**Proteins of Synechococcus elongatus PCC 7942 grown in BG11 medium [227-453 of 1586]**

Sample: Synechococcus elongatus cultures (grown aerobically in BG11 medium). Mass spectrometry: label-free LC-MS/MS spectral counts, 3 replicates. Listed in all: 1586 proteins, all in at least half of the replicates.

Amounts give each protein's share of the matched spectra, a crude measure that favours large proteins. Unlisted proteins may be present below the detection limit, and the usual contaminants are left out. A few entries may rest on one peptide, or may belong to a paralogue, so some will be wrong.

| rank | symbol | accession | protein | amount (%) |
| --- | --- | --- | --- | --- |
| 227 | Synpcc7942_0768 | Q31Q69 | Coenzyme Q (Ubiquinone) biosynthesis protein Coq4 | 0.11 |
| 228 | Synpcc7942_0464 | Q8GMT0 | Nucleoid-associated protein Synpcc7942_0464 | 0.11 |
| 229 | grpE | Q59984 | Protein GrpE | 0.11 |
| 230 | Synpcc7942_1862 | Q31M27 | Tic22-like | 0.11 |
| 231 | Synpcc7942_0903 | Q31PT6 | Aconitate hydratase B | 0.11 |
| 232 | Synpcc7942_1372 | Q31NG7 | Methionine synthase (B12-dependent) | 0.11 |
| 233 | rplR | Q31L22 | Large ribosomal subunit protein uL18 | 0.11 |
| 234 | accD | Q54776 | Acetyl-coenzyme A carboxylase carboxyl transferase subunit beta | 0.11 |
| 235 | Synpcc7942_1297 | Q31NP2 | Malate dehydrogenase (Oxaloacetate decarboxylating) | 0.11 |
| 236 | Synpcc7942_1105 | Q31P84 | MRP protein-like | 0.11 |
| 237 | ndk | P50590 | Nucleoside diphosphate kinase | 0.11 |
| 238 | rpsP | Q31MB7 | Small ribosomal subunit protein bS16 | 0.11 |
| 239 | aroA | Q31RQ5 | 3-phosphoshikimate 1-carboxyvinyltransferase | 0.11 |
| 240 | Synpcc7942_1791 | Q31M98 | Glucose/Sorbosone dehydrogenase domain-containing protein | 0.11 |
| 241 | Synpcc7942_1068 | Q31PC1 | Pyruvate dehydrogenase dihydrolipoamide acetyltransferase component (E2) | 0.11 |
| 242 | Synpcc7942_1525 | Q31N14 | GTP-binding protein TypA | 0.11 |
| 243 | speE | Q31QK9 | Polyamine aminopropyltransferase | 0.11 |
| 244 | argD | Q31PP6 | Acetylornithine aminotransferase | 0.1 |
| 245 | Synpcc7942_1142 | Q31P47 | Methionine--tRNA ligase | 0.1 |
| 246 | Synpcc7942_1029 | Q31PG0 | Branched chain amino acid aminotransferase | 0.1 |
| 247 | Synpcc7942_1889 | Q31M00 | Uncharacterized protein | 0.1 |
| 248 | rplF | Q31L21 | Large ribosomal subunit protein uL6 | 0.1 |
| 249 | Synpcc7942_1125 | Q31P64 | Putative CheA signal transduction histidine kinases, no good domain identification | 0.1 |
| 250 | Synpcc7942_0531 | Q31QV6 | TPR repeat | 0.1 |
| 251 | Synpcc7942_2070 | Q31LG9 | Twitching motility protein | 0.1 |
| 252 | Synpcc7942_1051 | Q31PD8 | Phycocyanin linker protein 9K | 0.1 |
| 253 | Synpcc7942_0143 | Q31RZ4 | Pyruvate/2-oxoglutarate dehydrogenase complex dehydrogenase (E1) component | 0.1 |
| 254 | ychF | Q31QT3 | Ribosome-binding ATPase YchF | 0.1 |
| 255 | Synpcc7942_0940 | Q31PP9 | Transcriptional regulator, XRE family | 0.1 |
| 256 | thrS | Q31JY3 | Threonine--tRNA ligase | 0.1 |
| 257 | rpsK | Q31L29 | Small ribosomal subunit protein uS11 | 0.1 |
| 258 | proC | Q31LI1 | Pyrroline-5-carboxylate reductase | 0.1 |
| 259 | Synpcc7942_2444 | Q31KE5 | Phosphate binding protein | 0.1 |
| 260 | Synpcc7942_0315 | Q31RH2 | Adenylosuccinate lyase | 0.1 |
| 261 | Synpcc7942_1451 | Q31N88 | Biotin carboxylase | 0.1 |
| 262 | SEB0018 | Q935X8 | DhnA | 0.1 |
| 263 | Synpcc7942_1049 | Q31PE0 | Phycobilisome rod linker polypeptide | 0.1 |
| 264 | argC | Q31NA6 | N-acetyl-gamma-glutamyl-phosphate reductase | 0.1 |
| 265 | serS | Q8GMR7 | Serine--tRNA ligase | 0.1 |
| 266 | purF | Q55038 | Amidophosphoribosyltransferase | 0.1 |
| 267 | Synpcc7942_1115 | Q31P74 | UspA domain-containing protein | 0.1 |
| 268 | dnaK1 | P50020 | Chaperone protein dnaK1 | 0.1 |
| 269 | Synpcc7942_2160 | Q31L79 | Alanine-glyoxylate aminotransferase | 0.099 |
| 270 | msrB | Q31L49 | Peptide methionine sulfoxide reductase MsrB | 0.099 |
| 271 | dnaN | P52023 | Beta sliding clamp | 0.099 |
| 272 | Synpcc7942_0565 | Q31QS2 | FHA domain containing protein | 0.099 |
| 273 | rpsF | Q31SC5 | Small ribosomal subunit protein bS6 | 0.099 |
| 274 | speA | Q31PF2 | Biosynthetic arginine decarboxylase | 0.099 |
| 275 | dhg2 | Q8KPV3 | 3-oxoacyl-(Acyl-carrier protein) reductase | 0.099 |
| 276 | Synpcc7942_0370 | Q31RB7 | O-acetylhomoserine/O-acetylserine sulfhydrylase | 0.098 |
| 277 | hemC | Q31PM2 | Porphobilinogen deaminase | 0.098 |
| 278 | Synpcc7942_1110 | Q31P79 | Response regulator receiver domain protein (CheY-like) | 0.098 |
| 279 | Synpcc7942_2352 | Q31KN7 | Sigma 54 modulation protein / SSU ribosomal protein S30P | 0.098 |
| 280 | Synpcc7942_0918 | Q31PS1 | Long-chain-fatty-acid CoA ligase | 0.096 |
| 281 | argH | Q8GIS1 | Argininosuccinate lyase | 0.096 |
| 282 | rpsM | Q31L28 | Small ribosomal subunit protein uS13 | 0.096 |
| 283 | argB | Q6V1L5 | Acetylglutamate kinase | 0.096 |
| 284 | Synpcc7942_2248 | Q31KZ1 | Bacterial nucleoid protein Hbs | 0.096 |
| 285 | Synpcc7942_2241 | Q31KZ8 | DUF4349 domain-containing protein | 0.096 |
| 286 | Synpcc7942_1256 | Q31NT3 | Glutathione S-transferase | 0.096 |
| 287 | proA | Q31KZ6 | Gamma-glutamyl phosphate reductase | 0.096 |
| 288 | asd | Q31M41 | Aspartate-semialdehyde dehydrogenase | 0.094 |
| 289 | Synpcc7942_0380 | Q31RA7 | DUF3086 domain-containing protein | 0.094 |
| 290 | Synpcc7942_1003 | Q31PI6 | Anthranilate synthase, component I | 0.094 |
| 291 | fumC | Q31PI2 | Fumarate hydratase class II | 0.094 |
| 292 | Synpcc7942_2090 | Q31LE9 | Homoserine dehydrogenase | 0.094 |
| 293 | Synpcc7942_0529 | Q31QV8 | 6-phosphogluconolactonase | 0.094 |
| 294 | sqdB | Q54734 | SqdB | 0.094 |
| 295 | Synpcc7942_0951 | Q31PN8 | Nicotinate-nucleotide pyrophosphorylase (Carboxylating) | 0.093 |
| 296 | lysS | Q31KH4 | Lysine--tRNA ligase | 0.092 |
| 297 | psaE | Q31NL7 | Photosystem I reaction center subunit IV | 0.092 |
| 298 | Synpcc7942_1760 | Q31MC9 | Alanine dehydrogenase | 0.092 |
| 299 | ndhI | Q31NJ5 | NAD(P)H-quinone oxidoreductase subunit I | 0.092 |
| 300 | Synpcc7942_1127 | Q31P62 | Uncharacterized protein | 0.092 |
| 301 | Synpcc7942_0864 | Q31PX5 | DNA recombination-mediator protein A | 0.092 |
| 302 | folE | Q54769 | GTP cyclohydrolase 1 | 0.092 |
| 303 | Synpcc7942_0761 | Q31Q76 | DUF2971 domain-containing protein | 0.092 |
| 304 | Synpcc7942_1268 | Q31NS1 | Phosphoglucomutase | 0.092 |
| 305 | Synpcc7942_B2655 | Q8KUT3 | ANL58 | 0.091 |
| 306 | gshB | O32463 | Glutathione synthetase | 0.091 |
| 307 | Synpcc7942_1224 | Q31NW5 | ABC-transporter membrane fusion protein | 0.091 |
| 308 | psbC | P11004 | Photosystem II CP43 reaction center protein | 0.091 |
| 309 | Synpcc7942_0971 | Q31PL8 | Rho termination factor-like N-terminal domain-containing protein | 0.091 |
| 310 | Synpcc7942_0583 | Q31QQ4 | Mg-protoporphyrin IX chelatase | 0.091 |
| 311 | acsA | Q31NI7 | Acetyl-coenzyme A synthetase | 0.091 |
| 312 | Synpcc7942_1737 | Q31MF2 | Iron-regulated ABC transporter permease protein SufD | 0.089 |
| 313 | Synpcc7942_1943 | Q93AK0 | Cell division protein Ftn2 | 0.089 |
| 314 | Synpcc7942_0969 | Q31PM0 | Carboxymethylenebutenolidase | 0.089 |
| 315 | Synpcc7942_0919 | Q31PS0 | YlqD protein | 0.089 |
| 316 | Synpcc7942_0642 | Q31QJ5 | Bacterioferritin comigratory protein | 0.087 |
| 317 | Synpcc7942_0863 | Q31PX6 | DRTGG domain-containing protein | 0.087 |
| 318 | SEA0005 | Q935Z1 | Nucleotide binding protein, PINc | 0.087 |
| 319 | Synpcc7942_0089 | Q31S48 | Carboxymethylenebutenolidase | 0.087 |
| 320 | Synpcc7942_1885 | Q31M04 | HAD-superfamily hydrolase subfamily IA, variant 3 | 0.087 |
| 321 | atpG | Q31RF0 | ATP synthase gamma chain | 0.087 |
| 322 | nirA | P39661 | Ferredoxin--nitrite reductase | 0.087 |
| 323 | dnaK3 | P50022 | Chaperone protein dnaK3 | 0.087 |
| 324 | purC | Q31PR2 | Phosphoribosylaminoimidazole-succinocarboxamide synthase | 0.087 |
| 325 | infC | Q31S72 | Translation initiation factor IF-3 | 0.087 |
| 326 | topA | P34185 | DNA topoisomerase 1 | 0.087 |
| 327 | Synpcc7942_1338 | Q31NK1 | DUF3747 domain-containing protein | 0.086 |
| 328 | rplP | Q31L14 | Large ribosomal subunit protein uL16 | 0.086 |
| 329 | SEM0025 | Q8GJL5 | CBS | 0.086 |
| 330 | Synpcc7942_0255 | Q31RN2 | ATPase | 0.086 |
| 331 | Synpcc7942_1604 | Q31MT5 | DUF3370 domain-containing protein | 0.085 |
| 332 | Synpcc7942_1390 | P32084 | Uncharacterized HIT-like protein Synpcc7942_1390 | 0.085 |
| 333 | Synpcc7942_2137 | Q31LA2 | Hydrogenobyrinic acid a,c-diamide cobaltochelatase | 0.085 |
| 334 | Synpcc7942_2388 | Q31KK1 | Oxalate decarboxylase | 0.085 |
| 335 | Synpcc7942_0537 | Q31QV0 | 3-oxoacyl-[acyl-carrier-protein] synthase 2 | 0.084 |
| 336 | rplS | Q31K48 | Large ribosomal subunit protein bL19 | 0.084 |
| 337 | Synpcc7942_2380 | Q31KK9 | Uncharacterized protein | 0.084 |
| 338 | purM | Q31PY7 | Phosphoribosylformylglycinamidine cyclo-ligase | 0.084 |
| 339 | adk | Q31L26 | Adenylate kinase | 0.084 |
| 340 | Synpcc7942_0148 | Q31RY9 | Gluconokinase | 0.084 |
| 341 | rplU | Q9Z3H5 | Large ribosomal subunit protein bL21 | 0.082 |
| 342 | rot | P29820 | Peptidyl-prolyl cis-trans isomerase | 0.082 |
| 343 | Synpcc7942_2390 | Q31KJ9 | 5-oxoprolinase (ATP-hydrolyzing) | 0.082 |
| 344 | Synpcc7942_1738 | Q31MF1 | Cysteine desulfurase | 0.082 |
| 345 | clpP1 | P54415 | ATP-dependent Clp protease proteolytic subunit 1 | 0.082 |
| 346 | Synpcc7942_1736 | Q31MF3 | Iron-regulated ABC transporter ATPase subunit SufC | 0.082 |
| 347 | upp | Q31MH4 | Uracil phosphoribosyltransferase | 0.082 |
| 348 | Synpcc7942_1721 | Q31MG8 | PBS lyase HEAT-like repeat | 0.082 |
| 349 | Synpcc7942_1065 | Q31PC4 | DEAD/DEAH box helicase-like | 0.082 |
| 350 | Synpcc7942_1124 | Q31P65 | Exoribonuclease II | 0.082 |
| 351 | prfA | Q31L36 | Peptide chain release factor 1 | 0.08 |
| 352 | ndhN | Q31L05 | NAD(P)H-quinone oxidoreductase subunit N | 0.08 |
| 353 | Synpcc7942_0395 | Q31R92 | Transposase | 0.08 |
| 354 | purD | Q31PR4 | Phosphoribosylamine--glycine ligase | 0.08 |
| 355 | Synpcc7942_0859 | Q31PY0 | CheA signal transduction histidine kinase | 0.08 |
| 356 | Synpcc7942_0459 | Q31R28 | S-(hydroxymethyl)glutathione dehydrogenase | 0.08 |
| 357 | glyA | Q31RK5 | Serine hydroxymethyltransferase | 0.079 |
| 358 | Synpcc7942_0622 | Q31QL5 | ATPase | 0.079 |
| 359 | argJ | Q31LZ3 | Arginine biosynthesis bifunctional protein ArgJ | 0.079 |
| 360 | ccmK4 | Q31RK2 | Carboxysome shell protein CcmK4 | 0.079 |
| 361 | rpmI | Q31NR1 | Large ribosomal subunit protein bL35 | 0.079 |
| 362 | Synpcc7942_1678 | Q31ML1 | Photosystem II protein PsbQ | 0.077 |
| 363 | Synpcc7942_0862 | Q31PX7 | Uncharacterized protein | 0.077 |
| 364 | cynA | O07334 | Periplasmic substrate binding protein | 0.077 |
| 365 | Synpcc7942_2038 | Q31LK1 | Transcriptional regulator, XRE family with cupin sensor domain | 0.077 |
| 366 | Synpcc7942_2360 | Q31KM9 | N-acetylmuramoyl-L-alanine amidase | 0.075 |
| 367 | kdsB | Q31KU9 | 3-deoxy-manno-octulosonate cytidylyltransferase | 0.075 |
| 368 | efp | Q54760 | Elongation factor P | 0.075 |
| 369 | purT | Q31QP9 | Formate-dependent phosphoribosylglycinamide formyltransferase | 0.075 |
| 370 | recA | Q31RD9 | Protein RecA | 0.075 |
| 371 | mtnD | Q31QM9 | Acireductone dioxygenase | 0.075 |
| 372 | Synpcc7942_0957 | Q31PN2 | Cob(I)yrinic acid a,c-diamide adenosyltransferase | 0.075 |
| 373 | uvrB | Q31QS4 | UvrABC system protein B | 0.075 |
| 374 | Synpcc7942_0026 | Q31SB1 | NADP-dependent oxidoreductase domain-containing protein | 0.075 |
| 375 | Synpcc7942_0139 | Q31RZ8 | Acetolactate synthase | 0.075 |
| 376 | Synpcc7942_0259 | Q31RM8 | Uncharacterized protein | 0.073 |
| 377 | Synpcc7942_1412 | Q31NC7 | YbjN domain-containing protein | 0.073 |
| 378 | cp12 | Q6BBK3 | CP12 | 0.073 |
| 379 | pds | P26294 | 15-cis-phytoene desaturase | 0.073 |
| 380 | ndhK | Q31P08 | NAD(P)H-quinone oxidoreductase subunit K | 0.073 |
| 381 | rpiA | Q31QQ3 | Ribose-5-phosphate isomerase A | 0.073 |
| 382 | Synpcc7942_2044 | Q31LJ5 | PRC-barrel domain-containing protein | 0.073 |
| 383 | rplK | Q31QK3 | Large ribosomal subunit protein uL11 | 0.073 |
| 384 | Synpcc7942_0046 | Q31S91 | Methylase involved in ubiquinone/menaquinone biosynthesis-like | 0.073 |
| 385 | Synpcc7942_0318 | Q31RG9 | Uncharacterized protein | 0.073 |
| 386 | Synpcc7942_1846 | Q31M43 | Ribonuclease J | 0.073 |
| 387 | sbpA | P27366 | Sulfate-binding protein | 0.072 |
| 388 | Synpcc7942_1295 | Q31NP4 | Phospholipid/glycerol acyltransferase | 0.072 |
| 389 | Synpcc7942_0296 | Q31RJ1 | Peptidase C14 caspase domain-containing protein | 0.072 |
| 390 | Synpcc7942_1858 | Q9Z3G6 | Heme oxygenase | 0.072 |
| 391 | glmU | Q31RJ9 | Bifunctional protein GlmU | 0.072 |
| 392 | Synpcc7942_0079 | Q31S58 | Single-stranded DNA-binding protein | 0.072 |
| 393 | tyrS | Q31K19 | Tyrosine--tRNA ligase | 0.072 |
| 394 | Synpcc7942_1515 | Q31N24 | Protein serine/threonine phosphatase | 0.072 |
| 395 | cysS | Q31MM7 | Cysteine--tRNA ligase | 0.072 |
| 396 | SEB0024 | Q935X2 | Phospho-2-dehydro-3-deoxyheptonate aldolase | 0.072 |
| 397 | Synpcc7942_1638 | Q31MQ1 | UPF0367 protein Synpcc7942_1638 | 0.072 |
| 398 | Synpcc7942_2358 | Q31KN1 | Nitrilase-like | 0.072 |
| 399 | Synpcc7942_2400 | Q31KI9 | F420-0:Gamma-glutamyl ligase | 0.072 |
| 400 | Synpcc7942_0854 | Q31PY5 | Bile acid beta-glucosidase | 0.072 |
| 401 | Synpcc7942_0171 | Q31RW6 | Cysteine synthase | 0.072 |
| 402 | Synpcc7942_1618 | Q31MS1 | Single-stranded nucleic acid binding R3H | 0.07 |
| 403 | mut3G | O05161 | Probable small ribosomal subunit protein cS23 | 0.07 |
| 404 | hisZ | Q55267 | ATP phosphoribosyltransferase regulatory subunit | 0.07 |
| 405 | Synpcc7942_1548 | Q31MZ1 | Probable amidase | 0.07 |
| 406 | aroC | Q31RS5 | Chorismate synthase | 0.07 |
| 407 | Synpcc7942_0553 | Q31QT4 | Secretion protein HlyD | 0.07 |
| 408 | rpsR | Q31P66 | Small ribosomal subunit protein bS18 | 0.07 |
| 409 | era | Q31RX7 | GTPase Era | 0.07 |
| 410 | Synpcc7942_1918 | Q31LX1 | UDP-glucose:tetrahydrobiopterin glucosyltransferase | 0.07 |
| 411 | trpB | Q31L96 | Tryptophan synthase beta chain | 0.07 |
| 412 | Synpcc7942_0499 | Q31QY8 | Hydroxyneurosporene-O-methyltransferase | 0.068 |
| 413 | dapF | Q31LW2 | Diaminopimelate epimerase | 0.068 |
| 414 | trpD | Q31LB6 | Anthranilate phosphoribosyltransferase | 0.068 |
| 415 | Synpcc7942_0385 | Q31RA2 | Geranylgeranyl reductase | 0.068 |
| 416 | Synpcc7942_2612 | Q31JX7 | Threonine synthase | 0.068 |
| 417 | sek0026 | Q8GAA4 | Uncharacterized protein | 0.068 |
| 418 | Synpcc7942_0790 | Q31Q47 | RNA-binding region RNP-1 | 0.068 |
| 419 | rplX | Q31L18 | Large ribosomal subunit protein uL24 | 0.066 |
| 420 | Synpcc7942_0415 | Q31R72 | Pentapeptide repeat | 0.066 |
| 421 | fmt | Q31LC9 | Methionyl-tRNA formyltransferase | 0.066 |
| 422 | cynS | Q59948 | Cyanate hydratase | 0.066 |
| 423 | Synpcc7942_B2654 | Q8KUU6 | ANL35 | 0.066 |
| 424 | Synpcc7942_0561 | Q31QS6 | TPR repeat | 0.066 |
| 425 | rpsJ | Q31PV6 | Small ribosomal subunit protein uS10 | 0.066 |
| 426 | Synpcc7942_2109 | Q31LD0 | ATPase | 0.066 |
| 427 | Synpcc7942_2255 | Q31KY4 | SpoVT-AbrB domain-containing protein | 0.066 |
| 428 | Synpcc7942_2006 | Q31LN3 | Uncharacterized protein | 0.066 |
| 429 | Synpcc7942_1355 | Q31NI4 | Response regulator receiver modulated diguanylate cyclase/phosphodiesterase with PAS/PAC sensor(S) | 0.066 |
| 430 | Synpcc7942_0270 | P42460 | TPR repeat-containing protein Synpcc7942_0270 | 0.066 |
| 431 | Synpcc7942_2453 | Q31KD6 | Type IV pilus assembly protein PilM | 0.066 |
| 432 | rpaA | Q31S42 | DNA-binding dual master transcriptional regulator RpaA | 0.066 |
| 433 | Synpcc7942_1394 | Q31NE5 | PDZ/DHR/GLGF | 0.066 |
| 434 | Synpcc7942_1806 | Q31M83 | Bacterioferritin comigratory protein | 0.066 |
| 435 | Synpcc7942_0109 | Q31S28 | DNA-binding ferritin-like protein (Oxidative damage protectant)-like | 0.065 |
| 436 | Synpcc7942_0865 | Q31PX4 | Nucleotide-binding protein Synpcc7942_0865 | 0.065 |
| 437 | hslO | Q31QS8 | 33 kDa chaperonin | 0.065 |
| 438 | Synpcc7942_1482 | Q31N57 | DUF3370 domain-containing protein | 0.065 |
| 439 | leuC | Q31LZ1 | 3-isopropylmalate dehydratase large subunit | 0.065 |
| 440 | Synpcc7942_1101 | Q31P88 | PDZ/DHR/GLGF | 0.065 |
| 441 | Synpcc7942_1281 | Q31NQ8 | Uncharacterized protein | 0.065 |
| 442 | rplM | Q31L33 | Large ribosomal subunit protein uL13 | 0.065 |
| 443 | SEF0045 | Q8KPQ0 | 6-pyruvoyl-tetrahydropterin synthase-like protein | 0.065 |
| 444 | nusG | Q31QK2 | Transcription termination/antitermination protein NusG | 0.065 |
| 445 | pyrH | Q31QY1 | Uridylate kinase | 0.065 |
| 446 | Synpcc7942_2447 | Q31KE2 | Uncharacterized protein | 0.065 |
| 447 | pyrG | Q54775 | CTP synthase | 0.065 |
| 448 | Synpcc7942_1329 | Q31NL0 | TPM domain-containing protein | 0.063 |
| 449 | zds | Q31N27 | Probable zeta-carotene desaturase | 0.063 |
| 450 | comB | Q31K00 | Probable 2-phosphosulfolactate phosphatase | 0.063 |
| 451 | psbD1 | P11005 | Photosystem II D2 protein | 0.063 |
| 452 | argF | Q935Y4 | Ornithine carbamoyltransferase | 0.063 |
| 453 | ftsY | Q31KB7 | Signal recognition particle receptor FtsY | 0.063 |